## Cul9 (Cullin-9) in Mus musculus

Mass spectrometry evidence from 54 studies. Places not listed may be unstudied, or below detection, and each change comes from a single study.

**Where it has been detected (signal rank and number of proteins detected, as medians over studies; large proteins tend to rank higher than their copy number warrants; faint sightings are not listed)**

• cardiomyocytes	rank 1200 of 5500 (1 study)
• cortical GFP-negative cells	rank 980 of 3200 (1 study)
• round spermatids	rank 2100 of 6100 (2 studies, 1600 to 2600)
• hippocampal neurons	rank 2700 of 8000 (1 study)
• hippocampus	rank 2600 of 7000 (6 studies, 1200 to 5000)
• cortical neurons	rank 3100 of 8600 (1 study)
• primary neurons	rank 3300 of 9200 (1 study)
• cerebral cortex	rank 3000 of 7100 (4 studies, 1400 to 4800)
• testis	rank 2900 of 6600 (6 studies, 120 to 5000)
• striatum	rank 3300 of 7800 (3 studies, 2400 to 3300)
• neocortex	rank 2700 of 5100 (1 study)
• thalamus	rank 3800 of 8800 (1 study)
• dorsal root ganglion	rank 3700 of 7900 (3 studies, 1600 to 4700)
• MIN6 cells	rank 3900 of 8300 (1 study)
• brain	rank 3700 of 7200 (10 studies, middle half 3000 to 4000)
• cerebellum	rank 3600 of 6500 (2 studies, 2300 to 4800)
• hypothalamus	rank 3700 of 6700 (2 studies, 3600 to 3900)
• prefrontal cortex	rank 3600 of 5600 (2 studies, 3500 to 3600)
• right atrium	rank 3500 of 5500 (1 study)
• embryonic fibroblasts	rank 3900 of 6400 (1 study)
• spermatocytes	rank 4100 of 7000 (1 study)
• heart	rank 3700 of 5400 (2 studies, 3400 to 4100)
• spermatogonia	rank 4800 of 7300 (1 study)
• lung	rank 5600 of 9700 (1 study)

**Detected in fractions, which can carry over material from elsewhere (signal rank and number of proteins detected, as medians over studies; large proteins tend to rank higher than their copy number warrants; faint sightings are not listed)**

• cerebral cortex, synaptoneurosomes	rank 1600 of 8600 (1 study)
• liver, cytoplasm	rank 1700 of 6600 (1 study)

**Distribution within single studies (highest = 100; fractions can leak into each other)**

• dorsal root ganglion 100, dorsal spinal cord 10

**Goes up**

• cytoplasmic fraction of livers from 3-month-old C57BL/6 mice | p62 S351A knock-in vs p62 wild type, both with hepatocyte Atg7 knockout | 85×
• cytoplasmic fraction of livers from 3-month-old C57BL/6 mice | p62 T352A knock-in vs p62 wild type, both with hepatocyte Atg7 knockout | 81×
• sorted male germ cells from mouse testis | early pachytene vs zygotene spermatocytes | 3.8× (n=3)

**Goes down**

• brain of C57BL/6J mice | 4 weeks vs 1 week of age | 1.7× (n=9)
• decellularized extracellular matrix of colon from mice | DSS colitis day 80 vs healthy | 1.9× (n=5)

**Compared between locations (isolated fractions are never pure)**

• Mus musculus | GFP-positive interneurons vs GFP-negative cells, both from sham mice | 3.6× lower (n=6)
• Mus musculus | GFP-positive interneurons vs GFP-negative cells, both sham | 3.1× higher (n=6)
• Mus musculus | dorsal spinal cord vs dorsal root ganglia | 9.6× lower (n=6)

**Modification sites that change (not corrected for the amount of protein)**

• S592 phosphorylation (Q80TT8): hippocampus of adult male C57BL/6N mice | pilocarpine-induced status epilepticus vs mock treatment, both 24 h after, diazepam given to both | 1.4× lower (n=4)
• S601 phosphorylation (Q80TT8): hippocampus of adult male C57BL/6N mice | pilocarpine-induced status epilepticus vs mock treatment, both 24 h after, diazepam given to both | 1.5× lower (n=4)